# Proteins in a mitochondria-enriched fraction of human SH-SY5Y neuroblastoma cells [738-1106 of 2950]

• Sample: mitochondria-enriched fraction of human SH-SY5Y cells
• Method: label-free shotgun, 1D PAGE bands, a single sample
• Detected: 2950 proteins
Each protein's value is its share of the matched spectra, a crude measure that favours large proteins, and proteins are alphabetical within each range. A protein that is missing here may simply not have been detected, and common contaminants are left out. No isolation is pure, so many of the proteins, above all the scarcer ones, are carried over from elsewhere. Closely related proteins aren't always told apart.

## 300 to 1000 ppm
Gene,Protein id,Protein name,Usual location
ABCB10,Q9NRK6,"ATP-binding cassette sub-family B member 10, mitochondrial",mitochondrion
ACOX1,Q15067,Peroxisomal acyl-coenzyme A oxidase 1,peroxisome
ACTR3,P61158,Actin-related protein 3,cytoplasm and cytoskeleton
AGPAT5,Q9NUQ2,1-acyl-sn-glycerol-3-phosphate acyltransferase epsilon,endoplasmic reticulum and nucleus
ALDH4A1,P30038,"Delta-1-pyrroline-5-carboxylate dehydrogenase, mitochondrial",mitochondrion
ALDOC,P09972,Fructose-bisphosphate aldolase C,
AMT,P48728,"Aminomethyltransferase, mitochondrial",mitochondrion
ANO6,Q4KMQ2,Anoctamin-6,cell membrane
ANXA6,P08133,Annexin A6,cytoplasm and melanosome
AP2M1,Q96CW1,AP-2 complex subunit mu,cell membrane and membrane
APMAP,Q9HDC9,Adipocyte plasma membrane-associated protein,membrane
ARF4,P18085,ADP-ribosylation factor 4,Golgi and membrane
ARHGDIA,P52565,Rho GDP-dissociation inhibitor 1,cytoplasm
ARL2,P36404,ADP-ribosylation factor-like protein 2,mitochondrion and cytoplasm
ARL8A/ARL8B,Q96BM9,ADP-ribosylation factor-like protein 8A,late endosome membrane and lysosome
ATP5F1A,P25705,"ATP synthase F(1) complex subunit alpha, mitochondrial",mitochondrion and cell membrane
ATP5MG,O75964,"ATP synthase F(0) complex subunit g, mitochondrial",mitochondrion
BAX,Q07812,Apoptosis regulator BAX,mitochondrion and cytoplasm
BPHL,Q86WA6,Serine hydrolase BPHL,mitochondrion
CADM1,Q9BY67,Cell adhesion molecule 1,cell membrane and synapse
CAPZA1,P52907,F-actin-capping protein subunit alpha-1,cytoplasm and cytoskeleton
CBR1,P16152,Carbonyl reductase [NADPH] 1,cytoplasm
CNTFR,P26992,Ciliary neurotrophic factor receptor subunit alpha,cell membrane
COPB2,P35606,Coatomer subunit beta',cytoplasm and cytosol
COPG1,Q9Y678,Coatomer subunit gamma-1,cytoplasm and Golgi
COX15,Q7KZN9,Heme A synthase COX15,mitochondrion
CTSC,P53634,Dipeptidyl peptidase 1,lysosome
CYB5R1,Q9UHQ9,NADH-cytochrome b5 reductase 1,membrane
DHX9,Q08211,ATP-dependent RNA helicase A,nucleus and nucleoplasm
DNAJC5,Q9H3Z4,DnaJ homolog subfamily C member 5,cytoplasm and cytosol
DTYMK,P23919,Thymidylate kinase,
EIF3B,P55884,Eukaryotic translation initiation factor 3 subunit B,cytoplasm and stress granule
EIF4G1,Q04637,Eukaryotic translation initiation factor 4 gamma 1,cytoplasm and nucleus
EIF4H,Q15056,Eukaryotic translation initiation factor 4H,cytoplasm and perinuclear region
EPB41L1,Q9H4G0,Band 4.1-like protein 1,cytoplasm and cytoskeleton
ERAL1,O75616,"GTPase Era, mitochondrial",mitochondrion
ERBIN,Q96RT1,Erbin,cell junction and hemidesmosome
ETFDH,Q16134,"Electron transfer flavoprotein-ubiquinone oxidoreductase, mitochondrial",mitochondrion
FERMT2,Q96AC1,Fermitin family homolog 2,cytoplasm and cell cortex
GALNT2,Q10471,Polypeptide N-acetylgalactosaminyltransferase 2,Golgi and secreted
GCAT,O75600,"2-amino-3-ketobutyrate coenzyme A ligase, mitochondrial",mitochondrion and nucleus
GNAO1,P09471,Guanine nucleotide-binding protein G(o) subunit alpha,cell membrane and membrane
GPI,P06744,Glucose-6-phosphate isomerase,cytoplasm and secreted
GSR,P00390,"Glutathione reductase, mitochondrial",mitochondrion and cytoplasm
GSTZ1,O43708,Maleylacetoacetate isomerase,cytoplasm
GTPBP8,Q8N3Z3,GTP-binding protein 8,
HACD3,Q9P035,Very-long-chain (3R)-3-hydroxyacyl-CoA dehydratase 3,endoplasmic reticulum
IBA57,Q5T440,"Iron-sulfur cluster assembly factor IBA57, mitochondrial",mitochondrion
KLC1,Q07866,Kinesin light chain 1,cell projection and growth cone
LACTB,P83111,"Serine beta-lactamase-like protein LACTB, mitochondrial",mitochondrion
LIMA1,Q9UHB6,LIM domain and actin-binding protein 1,cytoplasm and cell junction
LIN7C,Q9NUP9,Protein lin-7 homolog C,cell membrane and basolateral cell membrane
MCAM,P43121,Cell surface glycoprotein MUC18,membrane
MCAT,Q8IVS2,"Malonyl-CoA-acyl carrier protein transacylase, mitochondrial",mitochondrion
METTL15,A6NJ78,12S rRNA N(4)-cytidine methyltransferase METTL15,mitochondrion
MLYCD,O95822,"Malonyl-CoA decarboxylase, mitochondrial",cytoplasm and mitochondrion
MRPL48,Q96GC5,Large ribosomal subunit protein mL48,mitochondrion
MRPL58,Q14197,Large ribosomal subunit protein mL62,mitochondrion
MRPS26,Q9BYN8,Small ribosomal subunit protein mS26,mitochondrion
MRPS28,Q9Y2Q9,Small ribosomal subunit protein bS1m,mitochondrion
MTARC1,Q5VT66,Mitochondrial amidoxime-reducing component 1,mitochondrion and membrane
MTIF2,P46199,"Translation initiation factor IF-2, mitochondrial",mitochondrion
NFU1,Q9UMS0,"NFU1 iron-sulfur cluster scaffold homolog, mitochondrial",mitochondrion and cytoplasm
NIPSNAP2,O75323,Protein NipSnap homolog 2,mitochondrion
NT5C3A,Q9H0P0,Cytosolic 5'-nucleotidase 3A,cytoplasm and endoplasmic reticulum
NUCB1,Q02818,Nucleobindin-1,Golgi and cytoplasm
OSBPL8,Q9BZF1,Oxysterol-binding protein-related protein 8,endoplasmic reticulum and nucleus
OXSM,Q9NWU1,"3-oxoacyl-[acyl-carrier-protein] synthase, mitochondrial",mitochondrion
PA2G4,Q9UQ80,Proliferation-associated protein 2G4,cytoplasm and nucleus
PAFAH1B1,P43034,Platelet-activating factor acetylhydrolase IB subunit beta,cytoplasm and cytoskeleton
PALS2,Q9NZW5,Protein PALS2,membrane
PCYOX1,Q9UHG3,Prenylcysteine oxidase 1,lysosome
PGD,P52209,"6-phosphogluconate dehydrogenase, decarboxylating",cytoplasm
PLCB3,Q01970,"1-phosphatidylinositol 4,5-bisphosphate phosphodiesterase beta-3",cytoplasm and membrane
PLOD3,O60568,Multifunctional procollagen lysine hydroxylase and glycosyltransferase LH3,rough endoplasmic reticulum and endoplasmic reticulum
PNPLA8,Q9NP80,Calcium-independent phospholipase A2-gamma,endoplasmic reticulum and mitochondrion
PRCP,P42785,Lysosomal Pro-X carboxypeptidase,lysosome
PRKAR2A,P13861,cAMP-dependent protein kinase type II-alpha regulatory subunit,cytoplasm and cell membrane
PSMA7,O14818,Proteasome subunit alpha type-7,cytoplasm and nucleus
PSMD11,O00231,26S proteasome non-ATPase regulatory subunit 11,nucleus and cytoplasm
PSMD13,Q9UNM6,26S proteasome non-ATPase regulatory subunit 13,
PSME1,Q06323,Proteasome activator complex subunit 1,
RAB13,P51153,Ras-related protein Rab-13,cell membrane and cytoplasmic vesicle membrane
RAB24,Q969Q5,Ras-related protein Rab-24,cytoplasm and cytosol
RACK1,P63244,Small ribosomal subunit protein RACK1,cell membrane and cytoplasm
RCC1L,Q96I51,RCC1-like G exchanging factor-like protein,mitochondrion
RCN2,Q14257,Reticulocalbin-2,endoplasmic reticulum
RMDN3,Q96TC7,Regulator of microtubule dynamics protein 3,mitochondrion and cytoplasm
RPL10A,P62906,Large ribosomal subunit protein uL1,cytoplasm
RPL8,P62917,Large ribosomal subunit protein uL2,cytoplasm
RPS13,P62277,Small ribosomal subunit protein uS15,cytoplasm and nucleus
RPS18,P62269,Small ribosomal subunit protein uS13,cytoplasm
RPS7,P62081,Small ribosomal subunit protein eS7,cytoplasm and cytoskeleton
SDK1,Q7Z5N4,Protein sidekick-1,cell membrane and synapse
SIRT3,Q9NTG7,"NAD-dependent protein deacetylase sirtuin-3, mitochondrial",mitochondrion
SLC16A1,P53985,Monocarboxylate transporter 1,cell membrane and basolateral cell membrane
STIP1,P31948,Stress-induced-phosphoprotein 1,cytoplasm and nucleus
STMN1,P16949,Stathmin,cytoplasm and cytoskeleton
STRA6,Q9BX79,Receptor for retinol uptake STRA6,cell membrane
STX1A,Q16623,Syntaxin-1A,cytoplasmic vesicle and secretory vesicle
SUPV3L1,Q8IYB8,"ATP-dependent RNA helicase SUPV3L1, mitochondrial",nucleus and mitochondrion
TIMMDC1,Q9NPL8,"Complex I assembly factor TIMMDC1, mitochondrial",mitochondrion
TM9SF2,Q99805,Transmembrane 9 superfamily member 2,endosome membrane and Golgi
TMF1,P82094,TATA element modulatory factor,cytoplasm and nucleus
TMLHE,Q9NVH6,"Trimethyllysine dioxygenase, mitochondrial",mitochondrion
TRABD,Q9H4I3,TraB domain-containing protein,
TRMT5,Q32P41,tRNA (guanine(37)-N(1))-methyltransferase,mitochondrion and nucleus
TRMT61B,Q9BVS5,"tRNA (adenine(58)-N(1))-methyltransferase, mitochondrial",mitochondrion
UPF1,Q92900,Regulator of nonsense transcripts 1,cytoplasm and p-body
UQCRB,P14927,Cytochrome b-c1 complex subunit 7,mitochondrion
VARS1,P26640,Valine--tRNA ligase,
VCL,P18206,Vinculin,cell membrane and cell junction
VPS35,Q96QK1,Vacuolar protein sorting-associated protein 35,cytoplasm and membrane
YARS1,P54577,"Tyrosine--tRNA ligase, cytoplasmic",cytoplasm and nucleus
YWHAG,P61981,14-3-3 protein gamma,cytoplasm and cytosol

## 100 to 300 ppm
Symbol,Protein id,Description,Usual location
AAK1,Q2M2I8,AP2-associated protein kinase 1,cell membrane and membrane
ABCE1,P61221,ATP-binding cassette sub-family E member 1,cytoplasm and mitochondrion
ACAA1,P09110,"3-ketoacyl-CoA thiolase, peroxisomal",peroxisome
ACSF3,Q4G176,"Malonate--CoA ligase ACSF3, mitochondrial",mitochondrion
ACSL3,O95573,Fatty acid CoA ligase Acsl3,mitochondrion and peroxisome
ACTR1A,P61163,Alpha-centractin,cytoplasm and cytoskeleton
AIMP1,Q12904,Aminoacyl tRNA synthase complex-interacting multifunctional protein 1,nucleus and cytoplasm
AK4,P27144,"Adenylate kinase 4, mitochondrial",mitochondrion
AKAP12,Q02952,A-kinase anchor protein 12,cytoplasm and cell cortex
AKR1B1,P15121,Aldo-keto reductase family 1 member B1,cytoplasm
ALKBH1,Q13686,Nucleic acid dioxygenase ALKBH1,nucleus and mitochondrion
AP1B1,Q10567,AP-1 complex subunit beta-1,Golgi and cytoplasmic vesicle
APEX1,P27695,DNA repair nuclease/redox regulator APEX1,nucleus and nucleolus
APOO,Q9BUR5,MICOS complex subunit MIC26,mitochondrion and secreted
ARF3/ARF1,P61204,ADP-ribosylation factor 3,Golgi and cytoplasm
ARHGAP1,Q07960,Rho GTPase-activating protein 1,cytoplasm
ARL10,Q8N8L6,ADP-ribosylation factor-like protein 10,
ARL6IP5,O75915,PRA1 family protein 3,endoplasmic reticulum and cell membrane
ARMC1,Q9NVT9,Armadillo repeat-containing protein 1,cytoplasm and mitochondrion
ATP11C,Q8NB49,Phospholipid-transporting ATPase IG,cell membrane and endoplasmic reticulum
ATP2C1,P98194,Calcium-transporting ATPase type 2C member 1,Golgi
ATP6V1C1,P21283,V-type proton ATPase subunit C 1,cytoplasmic vesicle and secretory vesicle
B3GAT3,O94766,Galactosylgalactosylxylosylprotein 3-beta-glucuronosyltransferase 3,Golgi
BCKDK,O14874,Branched-chain alpha-ketoacid dehydrogenase kinase,mitochondrion
BDH1,Q02338,"D-beta-hydroxybutyrate dehydrogenase, mitochondrial",mitochondrion
BIRC6,Q9NR09,Dual E2 ubiquitin-conjugating enzyme/E3 ubiquitin-protein ligase BIRC6,Golgi and endosome
BPNT2,Q9NX62,"Golgi-resident adenosine 3',5'-bisphosphate 3'-phosphatase",Golgi
BTF3,P20290,Transcription factor BTF3,cytoplasm and nucleus
BZW1,Q7L1Q6,eIF5-mimic protein 2,
CAMKV,Q8NCB2,CaM kinase-like vesicle-associated protein,cell membrane and cytoplasmic vesicle membrane
CAPN5,O15484,Calpain-5,
CCDC88A,Q3V6T2,Girdin,cell membrane and cytoplasm
CCDC90B,Q9GZT6,"Coiled-coil domain-containing protein 90B, mitochondrial",mitochondrion
CDK5,Q00535,Cyclin-dependent kinase 5,cytoplasm and nucleus
CEP170,Q5SW79,Centrosomal protein of 170 kDa,cytoplasm and cytoskeleton
CHCHD4,Q8N4Q1,Mitochondrial intermembrane space import and assembly protein 40,mitochondrion
CHCHD6,Q9BRQ6,MICOS complex subunit MIC25,mitochondrion
CLPTM1,O96005,Putative lipid scramblase CLPTM1,membrane
CNN3,Q15417,Calponin-3,
CNNM3,Q8NE01,Metal transporter CNNM3,cell membrane
CNNM4,Q6P4Q7,Metal transporter CNNM4,cell membrane
CPNE3,O75131,Copine-3,nucleus and cytoplasm
CSDE1,O75534,Cold shock domain-containing protein E1,cytoplasm and stress granule
CSRP2,Q16527,Cysteine and glycine-rich protein 2,nucleus
CTSA,P10619,Lysosomal protective protein,lysosome
CYB5B,O43169,Cytochrome b5 type B,mitochondrion
CYRIB,Q9NUQ9,CYFIP-related Rac1 interactor B,membrane and mitochondrion
DCTN2,Q13561,Dynactin subunit 2,cytoplasm and cytoskeleton
DCXR,Q7Z4W1,L-xylulose reductase,membrane
DDX5,P17844,Probable ATP-dependent RNA helicase DDX5,nucleus and nucleolus
DGLUCY,Q7Z3D6,"D-glutamate cyclase, mitochondrial",mitochondrion
DHRS1,Q96LJ7,Dehydrogenase/reductase SDR family member 1,endoplasmic reticulum
DHRS7,Q9Y394,Dehydrogenase/reductase SDR family member 7,endoplasmic reticulum
DIP2B,Q9P265,Disco-interacting protein 2 homolog B,cell projection and dendrite
DPYSL4,O14531,Dihydropyrimidinase-related protein 4,cytoplasm
DPYSL5,Q9BPU6,Dihydropyrimidinase-related protein 5,cytoplasm
DYNC1I2,Q13409,Cytoplasmic dynein 1 intermediate chain 2,cytoplasm and cytoskeleton
EARS2,Q5JPH6,"Nondiscriminating glutamyl-tRNA synthetase EARS2, mitochondrial",mitochondrion
ECHDC3,Q96DC8,"Enoyl-CoA hydratase domain-containing protein 3, mitochondrial",mitochondrion
EEF1A2,Q05639,Elongation factor 1-alpha 2,endoplasmic reticulum
EEF1B2,P24534,Elongation factor 1-beta,
EEF1D,P29692,Elongation factor 1-delta,nucleus
EIF2S1,P05198,Eukaryotic translation initiation factor 2 subunit 1,cytoplasm and stress granule
EIF3C,Q99613,Eukaryotic translation initiation factor 3 subunit C,cytoplasm
EIF6,P56537,Eukaryotic translation initiation factor 6,cytoplasm and nucleus
ENAH,Q8N8S7,Protein enabled homolog,cytoplasm and cytoskeleton
EPDR1,Q9UM22,Mammalian ependymin-related protein 1,lysosome and secreted
EPHB2,P29323,Ephrin type-B receptor 2,cell membrane and cell projection
ERO1A,Q96HE7,ERO1-like protein alpha,endoplasmic reticulum and Golgi
ERP29,P30040,Endoplasmic reticulum resident protein 29,endoplasmic reticulum and melanosome
FAF2,Q96CS3,FAS-associated factor 2,cytoplasm and lipid droplet
FAM234A,Q9H0X4,Protein FAM234A,membrane
FASTKD1,Q53R41,"FAST kinase domain-containing protein 1, mitochondrial",mitochondrion
FKBP4,Q02790,Peptidyl-prolyl cis-trans isomerase FKBP4,cytoplasm and cytosol
FLII,Q13045,Protein flightless-1 homolog,nucleus and cytoplasm
FLNC,Q14315,Filamin-C,cytoplasm and membrane
FPGS,Q05932,"Folylpolyglutamate synthase, mitochondrial",mitochondrion and cytoplasm
FXYD6,Q9H0Q3,FXYD domain-containing ion transport regulator 6,cell membrane
G3BP1,Q13283,Ras GTPase-activating protein-binding protein 1,cytoplasm and cytosol
GNA11,P29992,Guanine nucleotide-binding protein subunit alpha-11,cell membrane and cytoplasm
GNAI1,P63096,Guanine nucleotide-binding protein G(i) subunit alpha-1,nucleus and cytoplasm
GOLGB1,Q14789,Golgin subfamily B member 1,Golgi
GOLIM4,O00461,Golgi integral membrane protein 4,Golgi and endosome membrane
GTPBP3,Q969Y2,"5-taurinomethyluridine-[tRNA] synthase subunit GTPB3, mitochondrial",mitochondrion and cytoplasm
GUF1,Q8N442,"Translation factor GUF1, mitochondrial",mitochondrion
GUK1,Q16774,Guanylate kinase,photoreceptor inner segment and cytoplasm
HAX1,O00165,HCLS1-associated protein X-1,mitochondrion and endoplasmic reticulum
HDHD3,Q9BSH5,Haloacid dehalogenase-like hydrolase domain-containing protein 3,
HINT2,Q9BX68,Adenosine 5'-monophosphoramidase HINT2,mitochondrion
HIP1,O00291,Huntingtin-interacting protein 1,cytoplasm and nucleus
HMGCL,P35914,"Hydroxymethylglutaryl-CoA lyase, mitochondrial",mitochondrion and peroxisome
HNRNPA1,P09651,Heterogeneous nuclear ribonucleoprotein A1,nucleus and cytoplasm
HNRNPD,Q14103,Heterogeneous nuclear ribonucleoprotein D0,nucleus and cytoplasm
HNRNPU,Q00839,Heterogeneous nuclear ribonucleoprotein U,nucleus and chromosome
HPCAL1,P37235,Hippocalcin-like protein 1,membrane
HSD17B8,Q92506,(3R)-3-hydroxyacyl-CoA dehydrogenase,mitochondrion
IDE,P14735,Insulin-degrading enzyme,cytoplasm and cytosol
IGF1R,P08069,Insulin-like growth factor 1 receptor,cell membrane
ILF2,Q12905,Interleukin enhancer-binding factor 2,nucleus and nucleolus
IQGAP3,Q86VI3,Ras GTPase-activating-like protein IQGAP3,
ITGB5,P18084,Integrin beta-5,cell membrane
KGD4,P82909,Alpha-ketoglutarate dehydrogenase component 4,mitochondrion
KIF26B,Q2KJY2,Kinesin-like protein KIF26B,cytoplasm and cytoskeleton
LAMA5,O15230,Laminin subunit alpha-5,secreted and extracellular space
LAMC1,P11047,Laminin subunit gamma-1,secreted and extracellular space
LAMP2,P13473,Lysosome-associated membrane glycoprotein 2,lysosome and endosome membrane
LLGL1,Q15334,Lethal(2) giant larvae protein homolog 1,early endosome membrane and Golgi
LMAN2,Q12907,Vesicular integral-membrane protein VIP36,endoplasmic reticulum and Golgi
MAGED2,Q9UNF1,Melanoma-associated antigen D2,
MANF,P55145,Mesencephalic astrocyte-derived neurotrophic factor,secreted and endoplasmic reticulum
MAP2,P11137,Microtubule-associated protein 2,cytoplasm and cytoskeleton
MAP2K2,P36507,Dual specificity mitogen-activated protein kinase kinase 2,cytoplasm and membrane
MARK2,Q7KZI7,Serine/threonine-protein kinase MARK2,cell membrane and cytoplasm
MBLAC2,Q68D91,Acyl-coenzyme A thioesterase MBLAC2,endoplasmic reticulum and cell membrane
MCU,Q8NE86,"Calcium uniporter protein, mitochondrial",mitochondrion
MICOS13,Q5XKP0,MICOS complex subunit MIC13,mitochondrion
MICU1,Q9BPX6,"Calcium uptake protein 1, mitochondrial",mitochondrion
MICU2,Q8IYU8,"Calcium uptake protein 2, mitochondrial",mitochondrion
MOCS1,Q9NZB8,Molybdenum cofactor biosynthesis protein 1,
MPDZ,O75970,Multiple PDZ domain protein,cell membrane and apical cell membrane
MRM3,Q9HC36,"rRNA methyltransferase 3, mitochondrial",mitochondrion
MRPL16,Q9NX20,Large ribosomal subunit protein uL16m,mitochondrion
MRPL41,Q8IXM3,Large ribosomal subunit protein mL41,mitochondrion
MRPS10,P82664,Small ribosomal subunit protein uS10m,mitochondrion
MRPS17,Q9Y2R5,Small ribosomal subunit protein uS17m,mitochondrion
MRRF,Q96E11,"Ribosome-recycling factor, mitochondrial",mitochondrion
MT-ND5,P03915,NADH-ubiquinone oxidoreductase chain 5,mitochondrion
MTCL3,Q5TF21,Microtubule cross-linking factor 3,membrane
MTERF3,Q96E29,"Transcription termination factor 3, mitochondrial",mitochondrion
MTFMT,Q96DP5,"Methionyl-tRNA formyltransferase, mitochondrial",mitochondrion
MTFP1,Q9UDX5,Mitochondrial fission process protein 1,mitochondrion
MTG1,Q9BT17,Mitochondrial ribosome-associated GTPase 1,mitochondrion
NAPA,P54920,Alpha-soluble NSF attachment protein,cell membrane
NARS1,O43776,"Asparagine--tRNA ligase, cytoplasmic",cytoplasm
NAXD,Q8IW45,ATP-dependent (S)-NAD(P)H-hydrate dehydratase,mitochondrion
NCAM2,O15394,Neural cell adhesion molecule 2,cell membrane
NCAPD2,Q15021,Condensin complex subunit 1,nucleus and cytoplasm
NDUFA13,Q9P0J0,NADH dehydrogenase [ubiquinone] 1 alpha subcomplex subunit 13,mitochondrion and nucleus
NDUFAF4,Q9P032,NADH dehydrogenase [ubiquinone] 1 alpha subcomplex assembly factor 4,mitochondrion and membrane
NDUFAF7,Q7L592,"Protein arginine methyltransferase NDUFAF7, mitochondrial",mitochondrion
NDUFB5,O43674,"NADH dehydrogenase [ubiquinone] 1 beta subcomplex subunit 5, mitochondrial",mitochondrion
NDUFB8,O95169,"NADH dehydrogenase [ubiquinone] 1 beta subcomplex subunit 8, mitochondrial",mitochondrion
NDUFS4,O43181,"NADH dehydrogenase [ubiquinone] iron-sulfur protein 4, mitochondrial",mitochondrion
NIPSNAP3B,Q9BS92,Protein NipSnap homolog 3B,
NSF,P46459,Vesicle-fusing ATPase,cytoplasm
NSUN4,Q96CB9,5-cytosine rRNA methyltransferase NSUN4,mitochondrion
NT5C,Q8TCD5,"5'(3')-deoxyribonucleotidase, cytosolic type",cytoplasm
NT5DC3,Q86UY8,5'-nucleotidase domain-containing protein 3,
NUMA1,Q14980,Nuclear mitotic apparatus protein 1,nucleus and nucleoplasm
OLA1,Q9NTK5,Obg-like ATPase 1,cytoplasm and nucleus
OXA1L,Q15070,Mitochondrial inner membrane protein OXA1L,mitochondrion
P4HA1,P13674,Prolyl 4-hydroxylase subunit alpha-1,endoplasmic reticulum
PACC1,Q9H813,Proton-activated chloride channel,cell membrane
PAK2,Q13177,Serine/threonine-protein kinase PAK 2,cytoplasm and nucleus
PALM,O75781,Paralemmin-1,cell membrane and cell projection
PARL,Q9H300,"Presenilin-associated rhomboid-like protein, mitochondrial",mitochondrion and nucleus
PARP1,P09874,Poly [ADP-ribose] polymerase 1,chromosome and nucleus
PDAP1,Q13442,28 kDa heat- and acid-stable phosphoprotein,
PDGFRB,P09619,Platelet-derived growth factor receptor beta,cell membrane and cytoplasmic vesicle
PDK3,Q15120,"[Pyruvate dehydrogenase (acetyl-transferring)] kinase isozyme 3, mitochondrial",mitochondrion
PDSS2,Q86YH6,All trans-polyprenyl-diphosphate synthase PDSS2,mitochondrion
PFAS,O15067,Phosphoribosylformylglycinamidine synthase,cytoplasm
PFN1,P07737,Profilin-1,cytoplasm and cytoskeleton
PGM1,P36871,Phosphoglucomutase-1,cytoplasm
PGRMC2,O15173,Membrane-associated progesterone receptor component 2,membrane and nucleus
PGS1,Q32NB8,"CDP-diacylglycerol--glycerol-3-phosphate 3-phosphatidyltransferase, mitochondrial",mitochondrion
PHGDH,O43175,D-3-phosphoglycerate dehydrogenase,
PKN1,Q16512,Serine/threonine-protein kinase N1,cytoplasm and nucleus
PLBD2,Q8NHP8,Putative phospholipase B-like 2,lysosome
PLCB4,Q15147,"1-phosphatidylinositol 4,5-bisphosphate phosphodiesterase beta-4",cell membrane
PLIN3,O60664,Perilipin-3,lipid droplet and endosome membrane
PLS3,P13797,Plastin-3,cytoplasm
PPA1,Q15181,Inorganic pyrophosphatase,cytoplasm
PPP1R18,Q6NYC8,Phostensin,cytoplasm and cytoskeleton
PPP2R5E,Q16537,Serine/threonine-protein phosphatase 2A 56 kDa regulatory subunit epsilon isoform,cytoplasm
PREB,Q9HCU5,Guanine nucleotide-exchange factor SEC12,endoplasmic reticulum and nucleus
PREP,P48147,Prolyl endopeptidase,cytoplasm
PREPL,Q4J6C6,Prolyl endopeptidase-like,cytoplasm and cytosol
PRPS1,P60891,Ribose-phosphate pyrophosphokinase 1,
PRRT4,C9JH25,Proline-rich transmembrane protein 4,membrane
PRXL2A,Q9BRX8,Peroxiredoxin-like 2A,cytoplasm and secreted
PSAP,P07602,Prosaposin,lysosome and secreted
PSMC2,P35998,26S proteasome regulatory subunit 7,cytoplasm
PSMC3,P17980,26S proteasome regulatory subunit 6A,cytoplasm and nucleus
PSMC5,P62195,26S proteasome regulatory subunit 8,cytoplasm and nucleus
PSMD12,O00232,26S proteasome non-ATPase regulatory subunit 12,
PSMD3,O43242,26S proteasome non-ATPase regulatory subunit 3,
PSME2,Q9UL46,Proteasome activator complex subunit 2,
PTBP1,P26599,Polypyrimidine tract-binding protein 1,nucleus
PTGR3,Q8N4Q0,Prostaglandin reductase 3,peroxisome
PTPN1,P18031,Tyrosine-protein phosphatase non-receptor type 1,endoplasmic reticulum
PYGB,P11216,"Glycogen phosphorylase, brain form",
QDPR,P09417,Dihydropteridine reductase,
RAB1B,Q9H0U4,Ras-related protein Rab-1B,cytoplasm and membrane
RAB2A,P61019,Ras-related protein Rab-2A,endoplasmic reticulum and melanosome
RAB39B,Q96DA2,Ras-related protein Rab-39B,cell membrane and cytoplasmic vesicle membrane
RANBP6,O60518,Ran-binding protein 6,cytoplasm and nucleus
RAP2A,P10114,Ras-related protein Rap-2a,midbody and cell projection
RDX,P35241,Radixin,cell membrane and cytoplasm
RPL10,P27635,Large ribosomal subunit protein uL16,cytoplasm
RPL13,P26373,Large ribosomal subunit protein eL13,cytoplasm
RPL17,P18621,Large ribosomal subunit protein uL22,cytoplasm
RPL21,P46778,Large ribosomal subunit protein eL21,cytoplasm and cytosol
RPL23A,P62750,Large ribosomal subunit protein uL23,cytoplasm and nucleus
RPL32,P62910,Large ribosomal subunit protein eL32,cytoplasm
RPL5,P46777,Large ribosomal subunit protein uL18,cytoplasm and nucleus
RPS10,P46783,Small ribosomal subunit protein eS10,cytoplasm and nucleus
RPS11,P62280,Small ribosomal subunit protein uS17,cytoplasm and nucleus
RPS5,P46782,Small ribosomal subunit protein uS7,cytoplasm and nucleus
RPS8,P62241,Small ribosomal subunit protein eS8,cytoplasm and membrane
RPUSD3,Q6P087,Mitochondrial mRNA pseudouridine synthase RPUSD3,mitochondrion
RRAS2,P62070,Ras-related protein R-Ras2,cell membrane and Golgi
RSPRY1,Q96DX4,RING finger and SPRY domain-containing protein 1,secreted
SARS1,P49591,"Serine--tRNA ligase, cytoplasmic",cytoplasm and nucleus
SEC16A,O15027,Protein transport protein Sec16A,endoplasmic reticulum and Golgi
SEC22B,O75396,Vesicle-trafficking protein SEC22b,endoplasmic reticulum and Golgi
SEC31A,O94979,Protein transport protein Sec31A,cytoplasm and cytoplasmic vesicle
SKIC3,Q6PGP7,Superkiller complex protein 3,cytoplasm and nucleus
SLC12A9,Q9BXP2,Solute carrier family 12 member 9,cell membrane and lysosome
SLC25A29,Q8N8R3,Mitochondrial basic amino acids transporter,mitochondrion
SLC25A32,Q9H2D1,Solute carrier family 25 member 32,mitochondrion
SLC25A46,Q96AG3,Mitochondrial outer membrane protein SLC25A46,mitochondrion
SLC39A14,Q15043,Metal cation symporter ZIP14,cell membrane and apical cell membrane
SLC4A7,Q9Y6M7,Sodium bicarbonate cotransporter 3,basolateral cell membrane and apical cell membrane
SMC2,O95347,Structural maintenance of chromosomes protein 2,nucleus and cytoplasm
SPATA20,Q8TB22,Spermatogenesis-associated protein 20,secreted
SPR,P35270,Sepiapterin reductase,cytoplasm
SPRYD4,Q8WW59,SPRY domain-containing protein 4,
STK11IP,Q8N1F8,Serine/threonine-protein kinase 11-interacting protein,cytoplasm
STRN,O43815,Striatin,cytoplasm and membrane
STT3A,P46977,Dolichyl-diphosphooligosaccharide--protein glycosyltransferase subunit STT3A,endoplasmic reticulum
STXBP3,O00186,Syntaxin-binding protein 3,cytoplasm and cytosol
SURF1,Q15526,Surfeit locus protein 1,mitochondrion
TBL2,Q9Y4P3,Transducin beta-like protein 2,
TFAM,Q00059,"Transcription factor A, mitochondrial",mitochondrion
TICAM2/TMED7,Q86XR7,TIR domain-containing adapter molecule 2,cytoplasm and Golgi
TIMM29,Q9BSF4,Mitochondrial import inner membrane translocase subunit Tim29,mitochondrion
TMED4,Q7Z7H5,Transmembrane emp24 domain-containing protein 4,endoplasmic reticulum
TMEM33,P57088,Transmembrane protein 33,endoplasmic reticulum and melanosome
TMEM43,Q9BTV4,Transmembrane protein 43,endoplasmic reticulum and nucleus
TMOD1,P28289,Tropomodulin-1,cytoplasm and cytoskeleton
TOMM34,Q15785,Mitochondrial import receptor subunit TOM34,cytoplasm and mitochondrion
TPD52L2,O43399,Tumor protein D54,
TRMU,O75648,Mitochondrial tRNA-specific 2-thiouridylase 1,mitochondrion
TRNT1,Q96Q11,"CCA tRNA nucleotidyltransferase 1, mitochondrial",mitochondrion and cytoplasm
TST,Q16762,Thiosulfate sulfurtransferase,mitochondrion
TTC19,Q6DKK2,"Tetratricopeptide repeat protein 19, mitochondrial",mitochondrion
TXNDC5,Q8NBS9,Thioredoxin domain-containing protein 5,endoplasmic reticulum
UMPS,P11172,Uridine 5'-monophosphate synthase,
UNC5C,O95185,Netrin receptor UNC5C,cell membrane and cell surface
USP5,P45974,Ubiquitin carboxyl-terminal hydrolase 5,cytoplasm and stress granule
XPNPEP1,Q9NQW7,Xaa-Pro aminopeptidase 1,cytoplasm and cytosol
YKT6,O15498,Synaptobrevin homolog YKT6,cytoplasm and cytosol
YWHAH,Q04917,14-3-3 protein eta,